== Urea-insoluble proteins of transparent human lenses from young adult donors (rows 1–201 of 403) ==

Transparent lenses from donors aged 18 to 22 were dissected into inner nucleus, outer nucleus and cortex, and each region was extracted in turn. Proteins soluble in buffer were removed first, then those soluble in 8 M urea. What remained is the urea-insoluble pellet, which holds membranes, cytoskeleton and aggregated proteins. Mature lens fiber cells have almost no protein turnover, so their proteins persist for a lifetime.

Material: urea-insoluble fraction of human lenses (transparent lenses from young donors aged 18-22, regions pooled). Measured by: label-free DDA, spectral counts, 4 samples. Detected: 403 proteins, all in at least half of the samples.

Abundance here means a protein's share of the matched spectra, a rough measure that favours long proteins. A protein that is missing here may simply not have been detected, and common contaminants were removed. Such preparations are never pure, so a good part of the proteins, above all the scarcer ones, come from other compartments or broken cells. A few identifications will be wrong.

Alpha-crystallin B chain (CRYAB) [P02511]: 12%, annotated in: cytoplasm and nucleus; Alpha-crystallin A chain (CRYAA) [P02489]: 6.1%, annotated in: cytoplasm and nucleus; Brain acid soluble protein 1 (BASP1) [P80723]: 4.4%, annotated in: cell membrane and cell projection; Beta-crystallin B1 (CRYBB1) [P53674]: 3.7%; Filensin (BFSP1) [Q12934]: 3.4%, annotated in: cell membrane and cytoplasm; Beta-crystallin B2 (CRYBB2) [P43320]: 3%; Phakinin (BFSP2) [Q13515]: 2.5%, annotated in: cell membrane and cytoplasm; Spectrin beta chain, non-erythrocytic 1 (SPTBN1) [Q01082]: 2.2%, annotated in: cytoplasm and cytoskeleton; Lactase-like protein (LCTL) [Q6UWM7]: 2.1%, annotated in: endoplasmic reticulum; Beta-crystallin A3 (CRYBA1) [P05813]: 1.9%; Spectrin alpha chain, non-erythrocytic 1 (SPTAN1) [Q13813]: 1.7%, annotated in: cytoplasm and cytoskeleton; Aldehyde dehydrogenase 1A1 (ALDH1A1) [P00352]: 1.6%, annotated in: cytoplasm and cytosol; Gamma-crystallin S (CRYGS) [P22914]: 1.6%; Beta-crystallin A4 (CRYBA4) [P53673]: 1.4%; Gap junction alpha-8 protein (GJA8) [P48165]: 1.1%, annotated in: cell membrane and cell junction; Ras-related C3 botulinum toxin substrate 1 (RAC1) [P63000]: 1.1%, annotated in: cell membrane and melanosome; Protein 4.1 (EPB41) [P11171]: 1.1%, annotated in: cytoplasm and cytoskeleton; Gamma-crystallin C (CRYGC) [P07315]: 1.1%; Band 4.1-like protein 2 (EPB41L2) [O43491]: 1%, annotated in: cytoplasm and cytoskeleton; Peroxiredoxin-6 (PRDX6) [P30041]: 1%, annotated in: cytoplasm and lysosome; Plectin (PLEC) [Q15149]: 1%, annotated in: cytoplasm and cytoskeleton; Actin, cytoplasmic 1 (ACTB) [P60709]: 0.97%, annotated in: cytoplasm and cytoskeleton; Periaxin (PRX) [Q9BXM0]: 0.97%, annotated in: cell membrane and nucleus; Glyceraldehyde-3-phosphate dehydrogenase (GAPDH) [P04406]: 0.94%, annotated in: cytoplasm and cytosol; Sorbitol dehydrogenase (SORD) [Q00796]: 0.9%, annotated in: mitochondrion and cell projection; Moesin (MSN) [P26038]: 0.86%, annotated in: cell membrane and cytoplasm; Ceramide kinase (CERK) [Q8TCT0]: 0.76%, annotated in: cytoplasm and cell membrane; Limbic system-associated membrane protein (LSAMP) [Q13449]: 0.75%, annotated in: cell membrane.
Neuronal cell adhesion molecule (NRCAM) [Q92823]: 0.73%, annotated in: cell membrane and cell projection; Ras-related protein Rab-6A (RAB6A) [P20340]: 0.7%, annotated in: Golgi and cytoplasmic vesicle; Sodium/potassium-transporting ATPase subunit alpha-1 (ATP1A1) [P05023]: 0.7%, annotated in: cell membrane and basolateral cell membrane; Splicing regulator ARVCF (ARVCF) [O00192]: 0.67%, annotated in: cell junction and adherens junction; Phosphoglycerate kinase 1 (PGK1) [P00558]: 0.66%, annotated in: cytoplasm and cytosol; Carbonic anhydrase 14 (CA14) [Q9ULX7]: 0.63%, annotated in: membrane; Gap junction alpha-3 protein (GJA3) [Q9Y6H8]: 0.62%, annotated in: cell membrane and cell junction; Transforming protein RhoA (RHOA) [P61586]: 0.62%, annotated in: cell membrane and cytoplasm; Catenin beta-1 (CTNNB1) [P35222]: 0.6%, annotated in: cytoplasm and nucleus; Flotillin-1 (FLOT1) [O75955]: 0.59%, annotated in: cell membrane and endosome; Cell adhesion molecule 2 (CADM2) [Q8N3J6]: 0.57%, annotated in: cell membrane and synapse; Ras-related protein Rab-7a (RAB7A) [P51149]: 0.53%, annotated in: cytoplasmic vesicle and phagosome membrane; Carbonyl reductase [NADPH] 1 (CBR1) [P16152]: 0.52%, annotated in: cytoplasm; Flotillin-2 (FLOT2) [Q14254]: 0.52%, annotated in: cell membrane and membrane; Phosphatidylinositol 4-phosphate 5-kinase-like protein 1 (PIP5KL1) [Q5T9C9]: 0.52%, annotated in: cytoplasm and membrane; Fructose-bisphosphate aldolase A (ALDOA) [P04075]: 0.51%, annotated in: cytoplasm and myofibril; Gamma-crystallin D (CRYGD) [P07320]: 0.5%; Ankyrin-2 (ANK2) [Q01484]: 0.49%, annotated in: cytoplasm and cytoskeleton; Glutathione synthetase (GSS) [P48637]: 0.48%; Carbonic anhydrase 4 (CA4) [P22748]: 0.47%, annotated in: cell membrane; Solute carrier family 2, facilitated glucose transporter member 1 (SLC2A1) [P11166]: 0.47%, annotated in: cell membrane and melanosome; Importin-5 (IPO5) [O00410]: 0.45%, annotated in: cytoplasm and nucleus; Lengsin (LGSN) [Q5TDP6]: 0.45%; Vimentin (VIM) [P08670]: 0.44%, annotated in: cytoplasm and cytoskeleton; Pyruvate kinase PKM (PKM) [P14618]: 0.44%, annotated in: cytoplasm and nucleus; Aquaporin-5 (AQP5) [P55064]: 0.42%, annotated in: apical cell membrane and cell membrane; Filamin-A (FLNA) [P21333]: 0.42%, annotated in: cytoplasm and cell cortex; Lens fiber membrane intrinsic protein (LIM2) [P55344]: 0.41%, annotated in: membrane.
Caveolin-1 (CAV1) [Q03135]: 0.4%, annotated in: Golgi and cell membrane; Importin subunit beta-1 (KPNB1) [Q14974]: 0.38%, annotated in: cytoplasm and nucleus; Phospholipid-transporting ATPase IB (ATP8A2) [Q9NTI2]: 0.37%, annotated in: membrane and Golgi; Cadherin-2 (CDH2) [P19022]: 0.37%, annotated in: cell membrane and sarcolemma; Heat shock protein HSP 90-alpha (HSP90AA1) [P07900]: 0.36%, annotated in: nucleus and cytoplasm; Ras-related protein Rab-1A (RAB1A) [P62820]: 0.35%, annotated in: Golgi and endoplasmic reticulum; Phospholipid hydroperoxide glutathione peroxidase GPX4 (GPX4) [P36969]: 0.35%, annotated in: mitochondrion and cytoplasm; Radixin (RDX) [P35241]: 0.35%, annotated in: cell membrane and cytoplasm; Paralemmin-1 (PALM) [O75781]: 0.34%, annotated in: cell membrane and cell projection; Glycogen phosphorylase, brain form (PYGB) [P11216]: 0.34%; Neural cell adhesion molecule 1 (NCAM1) [P13591]: 0.34%, annotated in: cell membrane and secreted; Ras-related protein Rab-11B (RAB11B) [Q15907]: 0.33%, annotated in: recycling endosome membrane and cytoplasmic vesicle; Alpha-enolase (ENO1) [P06733]: 0.33%, annotated in: cytoplasm and cell membrane; L-lactate dehydrogenase A chain (LDHA) [P00338]: 0.31%, annotated in: cytoplasm; Lens fiber major intrinsic protein (MIP) [P30301]: 0.31%, annotated in: cell membrane and cell junction; Synaptobrevin homolog YKT6 (YKT6) [O15498]: 0.29%, annotated in: cytoplasm and cytosol; Cell adhesion molecule 3 (CADM3) [Q8N126]: 0.29%, annotated in: cell membrane and cell junction; NADH-cytochrome b5 reductase 3 (CYB5R3) [P00387]: 0.28%, annotated in: endoplasmic reticulum and mitochondrion; Beta-crystallin B3 (CRYBB3) [P26998]: 0.27%; Cell division control protein 42 homolog (CDC42) [P60953]: 0.25%, annotated in: cell membrane and cytoplasm; Ras-related protein Ral-A (RALA) [P11233]: 0.25%, annotated in: cell membrane and cleavage furrow; Heat shock protein beta-1 (HSPB1) [P04792]: 0.25%, annotated in: cytoplasm and nucleus; Cell adhesion molecule 1 (CADM1) [Q9BY67]: 0.24%, annotated in: cell membrane and synapse; Guanine nucleotide-binding protein G(s) subunit alpha isoforms short (GNAS) [P63092]: 0.23%, annotated in: cell membrane; Ubiquitin carboxyl-terminal hydrolase isozyme L1 (UCHL1) [P09936]: 0.23%, annotated in: cytoplasm and endoplasmic reticulum; Ras-related protein Rab-10 (RAB10) [P61026]: 0.22%, annotated in: cytoplasmic vesicle membrane and Golgi; Fatty acid-binding protein 5 (FABP5) [Q01469]: 0.22%, annotated in: cytoplasm and nucleus; Cullin-associated NEDD8-dissociated protein 1 (CAND1) [Q86VP6]: 0.22%, annotated in: cytoplasm and nucleus.
Single-pass membrane and coiled-coil domain-containing protein 3 (SMCO3) [A2RU48]: 0.22%, annotated in: membrane; Parkinson disease protein 7 (PARK7) [Q99497]: 0.21%, annotated in: cell membrane and cytoplasm; N(G),N(G)-dimethylarginine dimethylaminohydrolase 1 (DDAH1) [O94760]: 0.21%; Neurofascin (NFASC) [O94856]: 0.21%, annotated in: cell membrane and cell junction; Galectin-1 (LGALS1) [P09382]: 0.21%, annotated in: secreted and extracellular space; Catenin alpha-2 (CTNNA2) [P26232]: 0.2%, annotated in: cell membrane and cytoplasm; Tubulin alpha-1B chain (TUBA1B) [P68363]: 0.2%, annotated in: cytoplasm and cytoskeleton; Transketolase (TKT) [P29401]: 0.2%; Quinone oxidoreductase PIG3 (TP53I3) [Q53FA7]: 0.19%; Elongation factor 1-alpha 1 (EEF1A1) [P68104]: 0.19%, annotated in: cytoplasm and nucleus; Histone H2B type 1-D (H2BC5) [P58876]: 0.19%, annotated in: nucleus and chromosome; Histone H4 (H4C1) [P62805]: 0.18%, annotated in: nucleus and chromosome; Bifunctional epoxide hydrolase 2 (EPHX2) [P34913]: 0.18%, annotated in: cytoplasm and peroxisome; Clusterin (CLU) [P10909]: 0.18%, annotated in: secreted and cytoplasm; 14-3-3 protein zeta/delta (YWHAZ) [P63104]: 0.18%, annotated in: cytoplasm and melanosome; Junctional adhesion molecule C (JAM3) [Q9BX67]: 0.17%, annotated in: cell membrane and cell junction; Ras-related protein Rab-21 (RAB21) [Q9UL25]: 0.17%, annotated in: endoplasmic reticulum and Golgi; NADP-dependent malic enzyme (ME1) [P48163]: 0.17%, annotated in: cytoplasm; Ras-related protein Rab-5B (RAB5B) [P61020]: 0.16%, annotated in: cell membrane and early endosome membrane; Sodium/potassium-transporting ATPase subunit beta-1 (ATP1B1) [P05026]: 0.15%, annotated in: cell membrane and apical cell membrane; Ras-related protein Rab-2A (RAB2A) [P61019]: 0.15%, annotated in: endoplasmic reticulum and melanosome; Fructose-bisphosphate aldolase C (ALDOC) [P09972]: 0.15%; Rab GDP dissociation inhibitor alpha (GDI1) [P31150]: 0.15%, annotated in: cytoplasm and Golgi; Transmembrane protein 114 (TMEM114) [B3SHH9]: 0.15%, annotated in: cell junction and tight junction; Gamma-crystallin B (CRYGB) [P07316]: 0.14%; Elongation factor 2 (EEF2) [P13639]: 0.14%, annotated in: cytoplasm and nucleus; Mineralization regulator ANKH (ANKH) [Q9HCJ1]: 0.14%, annotated in: cell membrane; Coxsackievirus and adenovirus receptor (CXADR) [P78310]: 0.14%, annotated in: cell membrane and basolateral cell membrane.
ADP-ribosylation factor 1 (ARF1) [P84077]: 0.14%, annotated in: Golgi and synapse; 6-phosphogluconate dehydrogenase, decarboxylating (PGD) [P52209]: 0.13%, annotated in: cytoplasm; CYFIP-related Rac1 interactor B (CYRIB) [Q9NUQ9]: 0.13%, annotated in: membrane and mitochondrion; ATP-dependent 6-phosphofructokinase, liver type (PFKL) [P17858]: 0.13%, annotated in: cytoplasm; Puromycin-sensitive aminopeptidase (NPEPPS) [P55786]: 0.12%, annotated in: cytoplasm and cytosol; Cytoplasmic dynein 1 heavy chain 1 (DYNC1H1) [Q14204]: 0.12%, annotated in: cytoplasm and cytoskeleton; Cartilage acidic protein 1 (CRTAC1) [Q9NQ79]: 0.12%, annotated in: secreted and extracellular space; Lens epithelial cell protein LEP503 (LENEP) [Q9Y5L5]: 0.12%; Cystatin-C (CST3) [P01034]: 0.11%, annotated in: secreted; Peroxiredoxin-2 (PRDX2) [P32119]: 0.11%, annotated in: cytoplasm; Collagen alpha-1(IV) chain (COL4A1) [P02462]: 0.11%, annotated in: secreted and extracellular space; Carbonic anhydrase 2 (CA2) [P00918]: 0.11%, annotated in: cytoplasm and cell membrane; Annexin A5 (ANXA5) [P08758]: 0.11%; Protein XRP2 (RP2) [O75695]: 0.11%, annotated in: cell membrane and cell projection; Coactosin-like protein (COTL1) [Q14019]: 0.1%, annotated in: cytoplasm and cytoskeleton; NADH dehydrogenase [ubiquinone] 1 alpha subcomplex subunit 13 (NDUFA13) [Q9P0J0]: 0.1%, annotated in: mitochondrion and nucleus; Interferon gamma receptor 1 (IFNGR1) [P15260]: 0.1%, annotated in: cell membrane; Leukocyte surface antigen CD47 (CD47) [Q08722]: 0.096%, annotated in: cell membrane; CD59 glycoprotein (CD59) [P13987]: 0.096%, annotated in: cell membrane and secreted; Immunoglobulin gamma-1 heavy chain (P0DOX5): 0.088%, annotated in: secreted and cell membrane; Lysozyme C (LYZ) [P61626]: 0.088%, annotated in: secreted; Sodium/potassium/calcium exchanger 2 (SLC24A2) [Q9UI40]: 0.087%, annotated in: cell membrane; 14-3-3 protein epsilon (YWHAE) [P62258]: 0.084%, annotated in: nucleus and cytoplasm; Gamma-crystallin A (CRYGA) [P11844]: 0.084%; Aldo-keto reductase family 1 member B1 (AKR1B1) [P15121]: 0.084%, annotated in: cytoplasm; Glucose-6-phosphate isomerase (GPI) [P06744]: 0.083%, annotated in: cytoplasm and secreted; Serine/threonine-protein phosphatase 2A 65 kDa regulatory subunit A alpha isoform (PPP2R1A) [P30153]: 0.083%, annotated in: cytoplasm and nucleus; Adenylosuccinate lyase (ADSL) [P30566]: 0.081%.
Clathrin heavy chain 1 (CLTC) [Q00610]: 0.081%, annotated in: cytoplasmic vesicle membrane and membrane; Phosphoglycerate mutase 1 (PGAM1) [P18669]: 0.081%; Ras-related protein Rab-1B (RAB1B) [Q9H0U4]: 0.08%, annotated in: cytoplasm and membrane; Basement membrane-specific heparan sulfate proteoglycan core protein (HSPG2) [P98160]: 0.079%, annotated in: secreted and extracellular space; Glucose-6-phosphate 1-dehydrogenase (G6PD) [P11413]: 0.079%, annotated in: cytoplasm and cytosol; Chitinase domain-containing protein 1 (CHID1) [Q9BWS9]: 0.079%, annotated in: secreted and lysosome; Guanine nucleotide-binding protein G(i) subunit alpha-3 (GNAI3) [P08754]: 0.077%, annotated in: cytoplasm and cell membrane; Ras-related protein Rab-14 (RAB14) [P61106]: 0.077%, annotated in: recycling endosome and early endosome membrane; Histone H2A type 1-B/E (H2AC4) [P04908]: 0.072%, annotated in: nucleus and chromosome; Collagen alpha-2(IV) chain (COL4A2) [P08572]: 0.071%, annotated in: secreted and extracellular space; Ephrin type-A receptor 2 (EPHA2) [P29317]: 0.07%, annotated in: cell membrane and cell projection; CD151 antigen (CD151) [P48509]: 0.069%, annotated in: cell membrane; Protein-L-isoaspartate(D-aspartate) O-methyltransferase (PCMT1) [P22061]: 0.068%, annotated in: cytoplasm and cytosol; GTP-binding nuclear protein Ran (RAN) [P62826]: 0.068%, annotated in: nucleus and cytoplasm; GTPase KRas (KRAS) [P01116]: 0.067%, annotated in: cell membrane and endomembrane system; Tubulin alpha-1A chain (TUBA1A) [Q71U36]: 0.066%, annotated in: cytoplasm and cytoskeleton; Bisphosphoglycerate mutase (BPGM) [P07738]: 0.065%; Beta-crystallin A2 (CRYBA2) [P53672]: 0.064%; Prostaglandin-H2 D-isomerase (PTGDS) [P41222]: 0.063%, annotated in: rough endoplasmic reticulum and nucleus; Histone H3.3 (H3-3A) [P84243]: 0.063%, annotated in: nucleus and chromosome; 14-3-3 protein gamma (YWHAG) [P61981]: 0.063%, annotated in: cytoplasm and cytosol; Ras-related protein Rab-39B (RAB39B) [Q96DA2]: 0.062%, annotated in: cell membrane and cytoplasmic vesicle membrane; Malate dehydrogenase, cytoplasmic (MDH1) [P40925]: 0.062%, annotated in: cytoplasm and cytosol; Annexin A2 (ANXA2) [P07355]: 0.061%, annotated in: secreted and extracellular space; Caveolae-associated protein 1 (CAVIN1) [Q6NZI2]: 0.061%, annotated in: membrane and caveola; Tubulointerstitial nephritis antigen-like (TINAGL1) [Q9GZM7]: 0.061%, annotated in: secreted; Protein S100-B (S100B) [P04271]: 0.06%, annotated in: cytoplasm and nucleus; Tubulin beta chain (TUBB) [P07437]: 0.06%, annotated in: cytoplasm and cytoskeleton.
T-complex protein 1 subunit eta (CCT7) [Q99832]: 0.059%, annotated in: cytoplasm; Band 4.1-like protein 1 (EPB41L1) [Q9H4G0]: 0.059%, annotated in: cytoplasm and cytoskeleton; Rab GDP dissociation inhibitor beta (GDI2) [P50395]: 0.059%, annotated in: cytoplasm and membrane; Ceruloplasmin (CP) [P00450]: 0.058%, annotated in: secreted; CD9 antigen (CD9) [P21926]: 0.058%, annotated in: cell membrane and membrane; Guanine nucleotide-binding protein G(I)/G(S)/G(O) subunit gamma-5 (GNG5) [P63218]: 0.057%, annotated in: cell membrane; CKLF-like MARVEL transmembrane domain-containing protein 7 (CMTM7) [Q96FZ5]: 0.056%, annotated in: membrane; Ras-related protein Rap-1b (RAP1B) [P61224]: 0.054%, annotated in: cell membrane and cytoplasm; Phosphoglucomutase-like protein 5 (PGM5) [Q15124]: 0.054%, annotated in: cell junction and adherens junction; Lambda-crystallin homolog (CRYL1) [Q9Y2S2]: 0.052%, annotated in: cytoplasm; Glutathione S-transferase Mu 2 (GSTM2) [P28161]: 0.051%, annotated in: cytoplasm; Major prion protein (PRNP) [P04156]: 0.051%, annotated in: cell membrane and Golgi; Serpin B6 (SERPINB6) [P35237]: 0.051%, annotated in: cytoplasm; Phosphatidylethanolamine-binding protein 1 (PEBP1) [P30086]: 0.05%, annotated in: cytoplasm; Alpha-soluble NSF attachment protein (NAPA) [P54920]: 0.05%, annotated in: cell membrane; Betaine--homocysteine S-methyltransferase 1 (BHMT) [Q93088]: 0.05%, annotated in: cytoplasm and cytosol; Band 4.1-like protein 3 (EPB41L3) [Q9Y2J2]: 0.047%, annotated in: cytoplasm and cytoskeleton; Ras-related protein Rab-35 (RAB35) [Q15286]: 0.047%, annotated in: cell membrane and membrane; Alpha-centractin (ACTR1A) [P61163]: 0.047%, annotated in: cytoplasm and cytoskeleton; T-complex protein 1 subunit zeta (CCT6A) [P40227]: 0.047%, annotated in: cytoplasm; Transferrin receptor protein 1 (TFRC) [P02786]: 0.046%, annotated in: cell membrane and melanosome; Proteasome inhibitor PI31 subunit (PSMF1) [Q92530]: 0.046%, annotated in: cytoplasm and endoplasmic reticulum; Eukaryotic initiation factor 4A-I (EIF4A1) [P60842]: 0.046%, annotated in: cytoplasm and perinuclear region; T-complex protein 1 subunit gamma (CCT3) [P49368]: 0.046%, annotated in: cytoplasm; Small ribosomal subunit protein uS17 (RPS11) [P62280]: 0.044%, annotated in: cytoplasm and nucleus; Thy-1 membrane glycoprotein (THY1) [P04216]: 0.043%, annotated in: cell membrane; Adenosylhomocysteinase (AHCY) [P23526]: 0.042%, annotated in: cytoplasm and melanosome; Charged multivesicular body protein 6 (CHMP6) [Q96FZ7]: 0.042%, annotated in: endomembrane system and endosome membrane.
Heat shock protein HSP 90-beta (HSP90AB1) [P08238]: 0.039%, annotated in: cytoplasm and melanosome; cAMP-dependent protein kinase catalytic subunit alpha (PRKACA) [P17612]: 0.039%, annotated in: cytoplasm and cell membrane; Annexin A1 (ANXA1) [P04083]: 0.038%, annotated in: nucleus and cytoplasm; Ras-related protein Rap-2a (RAP2A) [P10114]: 0.038%, annotated in: midbody and cell projection; ADP-ribosylation factor-like protein 3 (ARL3) [P36405]: 0.038%, annotated in: Golgi and cytoplasm.

Alpha-crystallins lead the list, followed by beta- and gamma-crystallins and the lens-specific beaded-filament proteins filensin (BFSP1) and phakinin (BFSP2). The fiber-cell membrane skeleton (spectrins, protein 4.1, band 4.1-like protein 2, plectin) and the lens connexins GJA8 and GJA3 also rank high, as expected for an insoluble membrane-rich fraction. Regions are pooled, so cortex and nucleus both contribute.